# Pseudoalteromonas sp. 13-15 cells infected with siphophage PSA-HS2 versus uninfected cells, 40 min

The marine bacterium Pseudoalteromonas sp. strain 13-15 was grown in a rich seawater medium and infected at high multiplicity with PSA-HS2, a siphovirus thought to be temperate. Whole-cell proteomes were compared with those of uninfected cultures sampled at the same time. For this phage, the latent period on this host is about 60 min, so at 40 min cells are well into infection but have not yet lysed.

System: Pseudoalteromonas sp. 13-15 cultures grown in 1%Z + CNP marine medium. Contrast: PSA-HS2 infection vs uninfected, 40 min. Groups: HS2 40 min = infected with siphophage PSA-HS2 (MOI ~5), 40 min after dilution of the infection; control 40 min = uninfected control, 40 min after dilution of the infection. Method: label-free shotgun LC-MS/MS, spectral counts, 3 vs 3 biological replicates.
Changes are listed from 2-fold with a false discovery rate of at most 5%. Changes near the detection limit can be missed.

Of 2260 proteins compared, 32 were higher and 11 lower in “HS2 40 min” than in “control 40 min”.

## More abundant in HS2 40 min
HS2_6frm_6805:7575_fwd: 64-fold; HS2_6frm_14808:17060_fwd: 55-fold; HS2_6frm_32966:33580_fwd: 24-fold; HS2_6frm_8363:9328_fwd: 22-fold; HS2_6frm_17875:20496_fwd: 16-fold; HS2_6frm_12876:14057_fwd: 15-fold; HS2_6frm_405:1979_fwd: 13-fold; HS2_6frm_34922:35368_fwd: 8.4-fold; ATS72_06960 (fatty acid metabolism regulator): 5.4-fold; ATS72_04170 (ribonucleoside-diphosphate reductase subunit alpha): 3.8-fold.

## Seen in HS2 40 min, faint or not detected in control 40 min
HS2_6frm_24854:25342_rev: 3/3 replicates; HS2_6frm_25329:26024_rev: 3/3 replicates; HS2_6frm_20478:22427_fwd: 3/3 replicates; HS2_6frm_1980:3476_fwd: 3/3 replicates; HS2_6frm_36611:37018_fwd: 3/3 replicates; HS2_6frm_34068:34934_fwd: 3/3 replicates; HS2_6frm_14065:14826_fwd: 3/3 replicates; HS2_6frm_24371:24853_rev: 3/3 replicates; HS2_6frm_10634:10993_rev: 3/3 replicates; HS2_6frm_9329:9520_fwd: 3/3 replicates; HS2_6frm_4703:5848_fwd: 3/3 replicates; HS2_6frm_1:411_fwd: 3/3 replicates; HS2_6frm_30952:31194_fwd: 3/3 replicates; HS2_6frm_28267:28527_fwd: 3/3 replicates.
HS2_6frm_7691:8362_fwd: 3/3 replicates; HS2_6frm_31850:32131_fwd: 3/3 replicates; HS2_6frm_22458:22979_rev: 3/3 replicates; HS2_6frm_35554:35946_fwd: 3/3 replicates; HS2_6frm_27331:27621_fwd: 3/3 replicates; HS2_6frm_11080:11637_fwd: 3/3 replicates; HS2_6frm_10449:10637_rev: 3/3 replicates; HS2_6frm_27821:28141_fwd: 3/3 replicates.

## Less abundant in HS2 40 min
ATS72_09250 (molecular chaperone DjlA): 5.3-fold; ATS72_04085 (multidrug transporter AcrB): 3.5-fold; ATS72_09975 (hybrid sensor histidine kinase/response regulator): 3-fold; ATS72_07640 (penicillin-binding protein 1B): 2.7-fold; ATS72_10815 (hybrid sensor histidine kinase/response regulator): 2.5-fold; ATS72_06375 (hypothetical protein): 2.4-fold; ATS72_06365 (hybrid sensor histidine kinase/response regulator): 2.2-fold; ATS72_01785 (cytochrome-c peroxidase): 2-fold.

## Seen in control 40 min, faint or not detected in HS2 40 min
ATS72_15565 (efflux transporter periplasmic adaptor subunit): 3/3 replicates; ATS72_13290 (MFS transporter): 3/3 replicates; ATS72_15095 (hybrid sensor histidine kinase/response regulator): 3/3 replicates.

Most of the proteins gained are phage-encoded. Their names are six-frame open reading frames labelled by their coordinates on the phage genome, not by function. Among host proteins, ribonucleoside-diphosphate reductase subunit alpha, which supplies deoxyribonucleotides for DNA synthesis, rises about fourfold, while several hybrid sensor histidine kinases and transporters are lower.